# Pld3 – 5'-3' exonuclease PLD3, Mus musculus (entries 1 to 192 of 384)

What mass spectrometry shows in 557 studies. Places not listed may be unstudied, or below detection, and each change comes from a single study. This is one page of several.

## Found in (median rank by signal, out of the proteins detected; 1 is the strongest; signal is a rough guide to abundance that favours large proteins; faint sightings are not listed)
forebrain excitatory neurons	#44 of 4700 (1 study)
splenic red pulp macrophages	#90 of 6400 (1 study)
microglia	#300 of 6000 (9 studies, middle half 250 to 580)
inhibitory forebrain neurons	#240 of 3800 (1 study)
bone marrow-derived macrophages (Mus musculus with Mycobacterium avium)	#180 of 2100 (1 study)
brain interstitial fluid	#91 of 510 (1 study)
alveolar macrophages	#370 of 4000 (1 study)
blood myeloid cells	#490 of 6000 (1 study)
pulmonary artery smooth muscle cells	#310 of 2200 (1 study)
midbrain	#470 of 5100 (1 study)
astrocytes	#540 of 6200 (1 study)
cerebrospinal fluid	#260 of 1500 (6 studies, 140 to 390)
tendon	#330 of 2300 (1 study)
C2C12 cells	#550 of 6100 (2 studies, 370 to 730)
cultured microglia	#650 of 7000 (1 study)
paw skin	#670 of 6900 (2 studies, 560 to 780)
gonadal white adipocytes	#710 of 7600 (1 study)
hippocampal CA pyramidal cell layer	#520 of 3800 (1 study)
femur	#710 of 6200 (1 study)
bone marrow-derived macrophages	#610 of 4300 (12 studies, middle half 330 to 1500)
saliva	#510 of 2700 (1 study)
macrophages	#730 of 5500 (2 studies, 460 to 1000)
forearm bone	#830 of 6400 (1 study)
lymph node fibroblastic reticular cells	#550 of 2800 (1 study)
tenocytes	#820 of 6200 (1 study)
bone marrow-derived dendritic cells (Mus musculus with Murine coronavirus)	#560 of 2600 (1 study)
pelvis	#870 of 6100 (1 study)
natural killer cells	#760 of 4600 (2 studies, 400 to 1100)
cortex	#730 of 4200 (3 studies, 140 to 890)
pancreas	#980 of 7400 (2 studies, 680 to 1300)
bone marrow	#910 of 6200 (3 studies, 310 to 1700)
MIN6 cells	#900 of 5600 (2 studies, 840 to 960)
preosteoclasts	#910 of 5600 (1 study)
neuroblastoma tumor	#1100 of 8200 (2 studies, 680 to 1600)
spleen	#1000 of 6600 (11 studies, middle half 530 to 1500)
thymus	#1100 of 7800 (3 studies, 1100 to 1600)
podocytes	#1100 of 7400 (1 study)
IMG microglial cells	#1100 of 7700 (2 studies, 960 to 1300)
nucleus accumbens	#800 of 3600 (2 studies, 460 to 1100)
stomach	#1200 of 7700 (3 studies, 740 to 1600)
mast cells	#1100 of 6600 (1 study)
hippocampal slice culture	#590 of 1800 (1 study)
spinal cord macrophages	#1300 of 8400 (1 study)
hypothalamus	#1200 of 6000 (7 studies, 860 to 1800)
GT1-7 cells	#910 of 3700 (1 study)
primary neurons	#1500 of 9200 (1 study)
Neuro-2a cells	#1300 of 6900 (3 studies, 750 to 1400)
bone marrow-derived dendritic cells	#830 of 2900 (2 studies, 370 to 1300)
calvaria	#1100 of 4600 (1 study)
cortical cultures	#1100 of 4200 (1 study)
cytotoxic T cells	#1300 of 6600 (5 studies, 1000 to 1500)
CD8+ T cells	#1300 of 6500 (15 studies, middle half 1100 to 1500)
calvarial osteoblasts	#1100 of 4800 (1 study)
hippocampal neurons	#1400 of 7300 (2 studies, 380 to 2500)
pancreatic islets	#1300 of 5900 (5 studies, 1200 to 1900)
RAW264.7 cells	#1100 of 4000 (4 studies, 620 to 2400)
medial prefrontal cortex	#820 of 2400 (1 study)
MEF cells	#1200 of 5100 (1 study)
mixed forebrain culture	#980 of 3300 (1 study)
blastocyst	#1100 of 4300 (4 studies, 800 to 2000)
corpus callosum	#1200 of 5100 (2 studies, 640 to 1800)
dentate gyrus granule cell layer	#1100 of 3700 (1 study)
cortical cultures (Mus musculus with Human alphaherpesvirus 1)	#1100 of 4100 (1 study)
lineage-negative bone marrow cells	#1100 of 4000 (1 study)
hippocampus	#1200 of 4300 (41 studies, middle half 710 to 1600)
striatum	#1300 of 5100 (9 studies, middle half 960 to 1700)
morula	#1200 of 4300 (2 studies, 730 to 1600)
sciatic nerve	#1500 of 7000 (3 studies, 1500 to 2400)
T cells	#1300 of 5100 (4 studies, 1000 to 2400)
γδT17 cells	#1500 of 6100 (1 study)
pancreatic epithelial cells	#1400 of 5400 (1 study)
C2C12 myotubes	#1200 of 3700 (4 studies, 840 to 1600)
mIMCD3 cells	#1400 of 5400 (1 study)
Hoxb8-derived macrophages	#1400 of 5100 (2 studies, 710 to 2100)
testis	#1400 of 5200 (9 studies, middle half 860 to 2400)
dorsal root ganglion	#1800 of 7900 (3 studies, 1100 to 2900)
mini-oocytes	#1500 of 6000 (1 study)
brain	#1400 of 4700 (44 studies, middle half 800 to 1800)
spinal cord	#1200 of 3500 (3 studies, 1100 to 2300)
cortical neurons	#1500 of 5200 (8 studies, middle half 660 to 2100)
cerebral cortex	#1400 of 4500 (15 studies, middle half 840 to 1600)
skin	#1100 of 2600 (4 studies, 680 to 1500)
cortico-hippocampal neurons	#1300 of 3800 (1 study)
ovary	#1800 of 6900 (2 studies, 1200 to 2300)
brainstem	#1500 of 5000 (2 studies, 1000 to 2000)
reprogrammed hepatocytes	#1300 of 3800 (1 study)
urine	#790 of 1300 (2 studies, 280 to 1300)
bronchoalveolar lavage fluid	#720 of 1100 (1 study)
J774A.1 cells	#1700 of 5900 (1 study)
muscle stem cells	#1700 of 5900 (2 studies, 1200 to 2300)
cerebral microvessels	#1100 of 2300 (1 study)
pancreatic cancer cells	#1900 of 7100 (1 study)
Th17 cells	#1800 of 6000 (1 study)
lung tumor	#1700 of 5500 (1 study)
full-grown oocytes	#1500 of 3800 (2 studies, 1100 to 1800)
hepatoma cells	#2200 of 8600 (1 study)
cortical GFP-negative cells	#1500 of 3900 (2 studies, 510 to 2500)
primary myoblasts	#1700 of 5000 (2 studies, 1400 to 1900)
MII oocytes	#1700 of 5200 (2 studies, 1100 to 2300)
cultured hippocampal neurons	#1600 of 4400 (1 study)
N9 microglia	#1900 of 6300 (1 study)
motor cortex	#1100 of 2100 (1 study)
granulosa cells	#1400 of 3200 (1 study)
NCU10K cells	#1500 of 3600 (1 study)
blood basophils	#1500 of 3700 (1 study)
pancreatic ductal adenocarcinoma xenograft (Homo sapiens with Mus musculus)	#1300 of 2800 (1 study)
intestinal epithelial cells	#2200 of 7300 (1 study)
caudate putamen	#990 of 1500 (1 study)
Paneth cells (Mus musculus with Salmonella enterica)	#1800 of 4600 (1 study)
spleen T cells	#1500 of 3300 (1 study)
oocytes	#1600 of 3700 (3 studies, 990 to 3800)
kidney glomerulus	#2500 of 8800 (1 study)
fetal liver HSPCs	#1600 of 3800 (1 study)
visceral adipose tissue	#2100 of 6300 (2 studies, 1400 to 2800)
naive CD8+ T cells	#1800 of 4700 (2 studies, 1500 to 2200)
cortical neurons (Mus musculus with West Nile virus)	#1900 of 4800 (1 study)
embryonic fibroblasts	#2100 of 5900 (20 studies, middle half 1200 to 2600)
liver-recruited macrophages	#1800 of 4600 (1 study)
activated CD4+ T cells	#1900 of 4800 (1 study)
prefrontal cortex	#2100 of 5600 (4 studies, 1800 to 2500)
gastric epithelial cells	#1800 of 4400 (1 study)
EpH4 cells	#1200 of 1800 (1 study)
frontal cortex	#2100 of 5400 (2 studies, 960 to 3200)
late 1-cell embryo	#2000 of 5200 (2 studies, 1500 to 2500)
CD4+ T cells	#2400 of 7100 (7 studies, 800 to 4000)
jejunum	#2500 of 7600 (2 studies, 1400 to 3600)
primary hepatocytes	#2000 of 4900 (2 studies, 1300 to 2700)
cardiac outflow tract	#2300 of 6200 (1 study)
forebrain	#2000 of 4700 (2 studies, 1200 to 2800)
Paneth cells	#2000 of 4600 (1 study)
retina	#2200 of 5400 (6 studies, 1600 to 3200)
neural retina	#2300 of 6200 (2 studies, 1200 to 3400)
fibroblasts	#2700 of 7900 (1 study)
brain endothelial cells	#2000 of 4300 (5 studies, 1700 to 2300)
cerebellum	#2400 of 6000 (5 studies, 1700 to 3300)
ML-1 cells	#2600 of 7100 (1 study)
liver	#2400 of 5700 (49 studies, middle half 2000 to 3000)
lung	#2500 of 6300 (13 studies, middle half 2300 to 2800)
thoracic aorta	#2800 of 7900 (1 study)
colon	#2800 of 8200 (4 studies, 2100 to 3200)
Y1 cells	#1800 of 3400 (1 study)
prostate	#1800 of 3100 (2 studies)
hepatocytes	#2600 of 6600 (3 studies, 2100 to 4900)
Th2 cells	#2700 of 7100 (1 study)
muscle	#1900 of 3500 (1 study)
embryonic stem cells	#2600 of 6400 (11 studies, middle half 1900 to 3400)
spinal cord stem cell cultures	#2300 of 4900 (1 study)
embryonic cerebral cortex	#2600 of 6200 (2 studies, 1700 to 3500)
blood plasma	#1600 of 2400 (1 study)
glomeruli	#3300 of 9700 (1 study)
naive CD4+ T cells	#1900 of 3100 (1 study)
circle of Willis	#2200 of 4000 (1 study)
T-cell blasts	#2200 of 4100 (1 study)
olfactory bulb	#2400 of 4800 (2 studies, 1400 to 3400)
peritoneal macrophages	#2900 of 6800 (1 study)
large intestine	#3000 of 7300 (1 study)
cortical astrocytes	#2800 of 6500 (1 study)
late 2-cell embryo	#2500 of 5200 (2 studies, 2100 to 3000)
BV-2 cells	#3200 of 8100 (1 study)
osteoclasts	#2100 of 3400 (1 study)
skeletal muscle	#3200 of 7500 (2 studies, 3000 to 3300)
kidney	#2800 of 5900 (16 studies, middle half 2400 to 3200)
subcutaneous adipose tissue	#2900 of 6200 (2 studies, 1700 to 4000)
small intestine epithelium	#2500 of 4900 (1 study)
glomerulus	#2900 of 6300 (3 studies, 2100 to 3000)
hematopoietic progenitor cells	#3000 of 6600 (1 study)
aorta	#2500 of 4400 (3 studies, 2400 to 2900)
thalamus	#3500 of 8800 (1 study)
subcutaneous white adipose tissue	#2900 of 6100 (3 studies, 2200 to 3100)
epididymal white adipose tissue	#2800 of 5500 (4 studies, 1800 to 3300)
lung neutrophils	#2300 of 3800 (1 study)
CGR8 cells	#2900 of 6000 (1 study)
back skin	#2300 of 3600 (1 study)
cardiomyocytes	#2800 of 5500 (1 study)
adipose tissue	#3100 of 6500 (1 study)
pericytes	#2700 of 5000 (1 study)
forepaw	#2300 of 3500 (1 study)
kidney tubules	#3100 of 6100 (2 studies, 2500 to 3600)
heart	#3000 of 5900 (7 studies, 1600 to 3900)
gonadal adipose tissue	#3200 of 6400 (1 study)
skin fibroblasts	#2900 of 5400 (1 study)
submandibular gland	#2500 of 3600 (1 study)
sperm	#2800 of 4700 (2 studies, 2400 to 3200)
brown adipose tissue	#3200 of 6100 (2 studies, 1900 to 4600)
liver sinusoidal endothelial cells	#3300 of 6500 (1 study)
neural stem cells	#3400 of 6500 (2 studies, 2800 to 3900)
bEnd.3 cells	#3000 of 5300 (2 studies, 2300 to 3800)
pluripotent stem cells	#3500 of 7000 (1 study)
immortalized bone marrow-derived macrophages	#3000 of 5100 (3 studies, 1700 to 3100)
B16 cells	#3100 of 5600 (1 study)
NIH-3T3 cells	#3500 of 6800 (2 studies, 2500 to 4500)
distal colon	#3300 of 6000 (1 study)